## VIT_14s0006g03040 – Ubiquitin receptor RAD23 in Vitis vinifera

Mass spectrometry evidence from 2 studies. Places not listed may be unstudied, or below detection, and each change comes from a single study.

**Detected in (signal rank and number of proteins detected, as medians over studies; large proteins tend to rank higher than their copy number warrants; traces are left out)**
leaf petiole (Vitis vinifera with Grapevine red blotch virus): no. 920 of 4000 (1 study)
leaf petiole: no. 1100 of 3900 (1 study)
berry mesocarp: no. 670 of 1400 (1 study)